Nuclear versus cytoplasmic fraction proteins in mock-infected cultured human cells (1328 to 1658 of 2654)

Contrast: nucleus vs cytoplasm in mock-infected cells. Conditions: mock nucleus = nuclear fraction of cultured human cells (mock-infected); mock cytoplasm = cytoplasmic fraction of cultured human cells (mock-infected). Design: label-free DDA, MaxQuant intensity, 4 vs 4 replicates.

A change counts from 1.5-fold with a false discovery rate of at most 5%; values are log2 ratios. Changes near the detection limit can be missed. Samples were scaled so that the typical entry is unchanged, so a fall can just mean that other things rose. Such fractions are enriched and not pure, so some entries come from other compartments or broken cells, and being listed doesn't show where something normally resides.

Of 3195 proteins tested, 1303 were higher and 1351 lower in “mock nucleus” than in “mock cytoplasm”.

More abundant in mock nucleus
- SNRPE | +3.8, 4/4 agree
- TRIP12 | +3.8, 4/4 agree
- NUP153 | +3.8, 4/4 agree
- EXOSC5 | +3.8, 4/4 agree
- ELOA | +3.8, 4/4 agree
- GTF3C3 | +3.8, 4/4 agree
- SRSF4 | +3.8, 4/4 agree
- BACC1 | +3.8, 4/4 agree
- SEH1L | +3.8, 4/4 agree
- SYMPK | +3.8, 4/4 agree
- SMARCC1 | +3.8, 4/4 agree
- RRP12 | +3.8, 4/4 agree
- PALM2AKAP2 | +3.8, 4/4 agree
- CSTF3 | +3.8, 4/4 agree
- ADD1 | +3.8, 4/4 agree
- FYN | +3.8, 4/4 agree
- SNRPB2 | +3.8, 4/4 agree
- MYO18A | +3.8, 4/4 agree
- RFC2 | +3.7, 4/4 agree
- SF3B1 | +3.7, 4/4 agree
- RPRD1A | +3.7, 4/4 agree
- HMGN5 | +3.7, 4/4 agree
- TFIP11 | +3.7, 4/4 agree
- RCC1 | +3.7, 4/4 agree
- POLR2L | +3.7, 4/4 agree
- RFTN1 | +3.7, 4/4 agree
- PBX2 | +3.7, 4/4 agree
- SRSF5 | +3.7, 4/4 agree
- XRCC1 | +3.7, 4/4 agree
- SMCHD1 | +3.7, 4/4 agree
- TMA16 | +3.6, 4/4 agree
- SF3A2 | +3.6, 4/4 agree
- CCDC12 | +3.6, 4/4 agree
- MBD1 | +3.6, 4/4 agree
- EXOSC9 | +3.6, 4/4 agree
- PPWD1 | +3.6, 4/4 agree
- XRN2 | +3.6, 4/4 agree
- KHDRBS1 | +3.6, 4/4 agree
- MPRIP | +3.6, 4/4 agree
- CSTF1 | +3.6, 4/4 agree
- CDK11B | +3.6, 4/4 agree
- BASP1 | +3.6, 4/4 agree
- SRBD1 | +3.6, 4/4 agree
- RCOR1 | +3.6, 4/4 agree
- HMGA1 | +3.6, 4/4 agree
- PPP1R8 | +3.6, 4/4 agree
- ATAD3A | +3.6, 4/4 agree
- MORF4L1 | +3.6, 4/4 agree
- SNRPF | +3.6, 4/4 agree
- THOC3 | +3.6, 4/4 agree
- EIF4A3 | +3.6, 4/4 agree
- RBBP5 | +3.6, 4/4 agree
- POLR2D | +3.6, 4/4 agree
- SATB2 | +3.6, 4/4 agree
- FUBP3 | +3.6, 4/4 agree
- SLIT2 | +3.6, 4/4 agree
- EXOSC6 | +3.6, 4/4 agree
- MED23 | +3.6, 4/4 agree
- ALDH18A1 | +3.5, 4/4 agree
- SF3B2 | +3.5, 4/4 agree
- PCYT2 | +3.5, 4/4 agree
- SNRPA1 | +3.5, 4/4 agree
- FKBP15 | +3.5, 3/3 agree
- NCR3LG1 | +3.5, 4/4 agree
- TAOK1 | +3.5, 4/4 agree
- CHAF1B | +3.5, 4/4 agree
- PTPRG | +3.5, 4/4 agree
- LSM4 | +3.5, 4/4 agree
- SYNCRIP | +3.5, 4/4 agree
- PARP1 | +3.5, 4/4 agree
- HNRNPK | +3.5, 4/4 agree
- SMNDC1 | +3.5, 4/4 agree
- DDX42 | +3.4, 4/4 agree
- RBM17 | +3.4, 4/4 agree
- RAD51C | +3.4, 2/2 agree
- NSD1 | +3.4, 4/4 agree
- INTS3 | +3.4, 3/3 agree
- ZNF830 | +3.4, 4/4 agree
- LEMD2 | +3.4, 4/4 agree
- SUMO1 | +3.4, 4/4 agree
- POLR2E | +3.4, 4/4 agree
- RPP25L | +3.4, 4/4 agree
- ACTL6A | +3.4, 4/4 agree
- PQBP1 | +3.4, 4/4 agree
- KIN | +3.4, 4/4 agree
- NUP37 | +3.4, 4/4 agree
- NUSAP1 | +3.4, 4/4 agree
- PSPC1 | +3.4, 4/4 agree
- CPSF3 | +3.4, 4/4 agree
- TIAL1 | +3.4, 4/4 agree
- SMC1A | +3.3, 4/4 agree
- SP1 | +3.3, 4/4 agree
- CTNNB1 | +3.3, 4/4 agree
- SF3B3 | +3.3, 4/4 agree
- GNB1 | +3.3, 4/4 agree
- SF3A1 | +3.3, 4/4 agree
- SRRT | +3.3, 4/4 agree
- CSTF2T | +3.3, 4/4 agree
- FRG1 | +3.3, 4/4 agree
- MSI2 | +3.3, 4/4 agree
- TP53BP1 | +3.3, 4/4 agree
- TMEM214 | +3.2, 4/4 agree
- SUPT6H | +3.2, 4/4 agree
- SF3B4 | +3.2, 4/4 agree
- TARDBP | +3.2, 4/4 agree
- MTA1 | +3.2, 4/4 agree
- MBD2 | +3.2, 4/4 agree
- ERBIN | +3.2, 4/4 agree
- SPATS2L | +3.2, 4/4 agree
- NUP210 | +3.2, 4/4 agree
- RPRD1B | +3.2, 4/4 agree
- POLR2B | +3.2, 4/4 agree
- CASK | +3.2, 4/4 agree
- PAF1 | +3.2, 4/4 agree
- SF3A3 | +3.2, 4/4 agree
- TFAM | +3.1, 4/4 agree
- PACSIN3 | +3.1, 4/4 agree
- POP1 | +3.1, 4/4 agree
- NUP43 | +3.1, 4/4 agree
- TPR | +3.1, 4/4 agree
- POLR2H | +3.1, 4/4 agree
- CHRAC1 | +3.1, 4/4 agree
- DHX30 | +3.1, 4/4 agree
- CFAP20 | +3.1, 4/4 agree
- NSUN5 | +3.1, 4/4 agree
- NUP50 | +3.1, 4/4 agree
- NUDT21 | +3.1, 4/4 agree
- CD2BP2 | +3.1, 4/4 agree
- CSTF2 | +3.1, 4/4 agree
- RSRC2 | +3.1, 4/4 agree
- ERCC3 | +3.0, 4/4 agree
- CHD4 | +3.0, 4/4 agree
- TCOF1 | +3.0, 4/4 agree
- LSM8 | +3.0, 4/4 agree
- POLR2C | +3.0, 4/4 agree
- DIMT1 | +3.0, 4/4 agree
- NCL | +3.0, 4/4 agree
- DHX16 | +3.0, 4/4 agree
- MYO1D | +3.0, 4/4 agree
- CDH2 | +3.0, 4/4 agree
- SCRIB | +3.0, 4/4 agree
- DHX15 | +3.0, 4/4 agree
- TAF9B/TAF9 | +3.0, 4/4 agree
- AAGAB | +2.9, 4/4 agree
- POLB | +2.9, 4/4 agree
- DNAJA3 | +2.9, 4/4 agree
- MYO1B | +2.9, 4/4 agree
- SF3B5 | +2.9, 4/4 agree
- PPIE | +2.9, 4/4 agree
- DPYSL5 | +2.9, 4/4 agree
- CAAP1 | +2.9, 4/4 agree
- CDKN2AIP | +2.9, 4/4 agree
- MTX2 | +2.9, 4/4 agree
- PGAM5 | +2.9, 4/4 agree
- ZBTB8OS | +2.9, 3/3 agree
- METAP1 | +2.9, 4/4 agree
- AKAP8L | +2.9, 4/4 agree
- NFYA | +2.9, 4/4 agree
- BCKDK | +2.9, 4/4 agree
- DROSHA | +2.9, 4/4 agree
- SMARCA2 | +2.9, 4/4 agree
- SCAF8 | +2.9, 4/4 agree
- UPF3B | +2.9, 4/4 agree
- CMAS | +2.9, 4/4 agree
- MTPAP | +2.9, 4/4 agree

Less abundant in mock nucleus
- USP11 | -2.6, 4/4 agree
- TKT | -2.6, 4/4 agree
- MMAB | -2.6, 3/3 agree
- DCTN2 | -2.6, 4/4 agree
- RAB14 | -2.6, 4/4 agree
- IGBP1 | -2.6, 4/4 agree
- PPP1R14B | -2.6, 3/3 agree
- CASP3 | -2.6, 3/3 agree
- IPO8 | -2.6, 4/4 agree
- PRMT5 | -2.6, 4/4 agree
- DYNC1LI1 | -2.6, 4/4 agree
- SULT1A1/SULT1A2 | -2.6, 4/4 agree
- POFUT1 | -2.6, 3/3 agree
- SUCLG1 | -2.6, 3/3 agree
- CNN2 | -2.6, 3/3 agree
- CALR | -2.6, 4/4 agree
- MTHFD1 | -2.6, 4/4 agree
- RPAP3 | -2.6, 4/4 agree
- ISYNA1 | -2.5, 3/3 agree
- ADRM1 | -2.5, 4/4 agree
- CORO7 | -2.5, 3/3 agree
- UMPS | -2.5, 4/4 agree
- BZW1 | -2.5, 4/4 agree
- EPS15L1 | -2.5, 3/3 agree
- TMEM165 | -2.5, 3/3 agree
- LMAN2 | -2.5, 4/4 agree
- LAMP1 | -2.5, 4/4 agree
- RNGTT | -2.5, 4/4 agree
- PRDX6 | -2.5, 4/4 agree
- CS | -2.5, 4/4 agree
- RAB2A | -2.5, 4/4 agree
- GFPT1 | -2.5, 4/4 agree
- DLD | -2.5, 4/4 agree
- PRDX5 | -2.5, 4/4 agree
- GOT2 | -2.5, 4/4 agree
- SEC63 | -2.5, 4/4 agree
- CARS1 | -2.5, 4/4 agree
- DTYMK | -2.5, 4/4 agree
- PDIA6 | -2.5, 4/4 agree
- SPC24 | -2.5, 2/2 agree
- TLN1 | -2.5, 4/4 agree
- PSMC4 | -2.5, 4/4 agree
- KIF5B | -2.5, 4/4 agree
- GDI2 | -2.5, 4/4 agree
- RAB10 | -2.5, 4/4 agree
- UBE2N/UBE2NL | -2.5, 4/4 agree
- GLMN | -2.5, 3/3 agree
- DCXR | -2.5, 4/4 agree
- PAICS | -2.5, 4/4 agree
- TPM4 | -2.5, 4/4 agree
- MRPL28 | -2.5, 3/3 agree
- ROCK2 | -2.5, 2/2 agree
- HSD17B10 | -2.5, 4/4 agree
- IVD | -2.4, 4/4 agree
- GGH | -2.4, 4/4 agree
- LDHB | -2.4, 4/4 agree
- PAK4 | -2.4, 4/4 agree
- CZIB | -2.4, 3/3 agree
- VPS35 | -2.4, 4/4 agree
- MIX23 | -2.4, 4/4 agree
- MRPL13 | -2.4, 4/4 agree
- NCSTN | -2.4, 3/3 agree
- CSK | -2.4, 4/4 agree
- HSP90B1 | -2.4, 4/4 agree
- IDI1 | -2.4, 4/4 agree
- CCDC50 | -2.4, 2/2 agree
- RNH1 | -2.4, 4/4 agree
- EMC8 | -2.4, 2/2 agree
- FNTA | -2.4, 2/2 agree
- HSPH1 | -2.4, 4/4 agree
- ENO1 | -2.4, 4/4 agree
- UNC119B | -2.4, 2/2 agree
- EXOC1 | -2.4, 2/2 agree
- SERPINH1 | -2.4, 4/4 agree
- VARS1 | -2.4, 4/4 agree
- JPT1 | -2.4, 4/4 agree
- PFDN6 | -2.4, 4/4 agree
- SUGT1 | -2.4, 4/4 agree
- MTAP | -2.4, 3/3 agree
- PSMD8 | -2.4, 4/4 agree
- SAR1A | -2.4, 4/4 agree
- PSMA1 | -2.4, 4/4 agree
- TUBGCP2 | -2.4, 4/4 agree
- HLA-A | -2.4, 4/4 agree
- ENSA | -2.4, 4/4 agree
- MTOR | -2.4, 3/3 agree
- DCTPP1 | -2.4, 2/2 agree
- EIF2B1 | -2.4, 4/4 agree
- PDIA4 | -2.4, 4/4 agree
- PTPN1 | -2.4, 4/4 agree
- COPB2 | -2.4, 4/4 agree
- VMA21 | -2.4, 4/4 agree
- LRRC40 | -2.4, 4/4 agree
- TUFM | -2.4, 4/4 agree
- RAB5C | -2.4, 4/4 agree
- F11R | -2.4, 3/3 agree
- PDCD5 | -2.4, 4/4 agree
- IMPDH1 | -2.4, 4/4 agree
- AASS | -2.4, 4/4 agree
- ANP32A | -2.4, 4/4 agree
- PTPA | -2.4, 4/4 agree
- INF2 | -2.4, 4/4 agree
- CYB5B | -2.4, 4/4 agree
- PSMB4 | -2.4, 4/4 agree
- IQGAP2 | -2.4, 4/4 agree
- WDR26 | -2.4, 3/3 agree
- ABRAXAS2 | -2.4, 3/3 agree
- SEC23A | -2.4, 3/3 agree
- TPD52L2 | -2.4, 4/4 agree
- CCT3 | -2.3, 4/4 agree
- MESD | -2.3, 4/4 agree
- MAP2K1 | -2.3, 3/3 agree
- CNPY2 | -2.3, 4/4 agree
- PSMA5 | -2.3, 4/4 agree
- GPD2 | -2.3, 3/3 agree
- CYB5R3 | -2.3, 4/4 agree
- TBCB | -2.3, 4/4 agree
- MRPL27 | -2.3, 3/3 agree
- BOLA2 | -2.3, 4/4 agree
- SCAMP3 | -2.3, 4/4 agree
- PSMD9 | -2.3, 3/3 agree
- PFDN2 | -2.3, 4/4 agree
- RSU1 | -2.3, 2/2 agree
- ATP5PO | -2.3, 4/4 agree
- PIK3C3 | -2.3, 4/4 agree
- ADGRE5 | -2.3, 2/2 agree
- SBDS | -2.3, 4/4 agree
- PSMD6 | -2.3, 4/4 agree
- GAPDH | -2.3, 4/4 agree
- PDCD10 | -2.3, 3/3 agree
- CRABP2 | -2.3, 2/2 agree
- AP3M1 | -2.3, 4/4 agree
- TOMM34 | -2.3, 4/4 agree
- DIABLO | -2.3, 4/4 agree
- FKBP4 | -2.3, 4/4 agree
- HPRT1 | -2.3, 4/4 agree
- FKBP5 | -2.3, 4/4 agree
- PSMB6 | -2.3, 4/4 agree
- PTMA | -2.3, 4/4 agree
- GRHPR | -2.3, 2/2 agree
- UGDH | -2.3, 4/4 agree
- GLO1 | -2.3, 4/4 agree
- IDH3A | -2.3, 4/4 agree
- CLNS1A | -2.3, 4/4 agree
- HSPE1 | -2.3, 4/4 agree
- TMEM33 | -2.3, 4/4 agree
- HM13 | -2.3, 4/4 agree
- SEC24C | -2.3, 4/4 agree
- TUBGCP3 | -2.3, 3/3 agree
- PSMD2 | -2.3, 4/4 agree
- ITCH | -2.3, 4/4 agree
- TOR1A | -2.3, 3/3 agree
- DBNL | -2.2, 4/4 agree
- TUBB4B | -2.2, 4/4 agree
- PRDX1 | -2.2, 4/4 agree
- ATP5F1B | -2.2, 4/4 agree
- URM1 | -2.2, 2/2 agree
- PDIA3 | -2.2, 4/4 agree
- CKMT1A | -2.2, 4/4 agree
- VPS26A | -2.2, 4/4 agree
- P4HB | -2.2, 4/4 agree
- PARK7 | -2.2, 4/4 agree
- EEF1G | -2.2, 4/4 agree
- UBQLN1 | -2.2, 4/4 agree
- TMED10 | -2.2, 4/4 agree
- ACBD3 | -2.2, 4/4 agree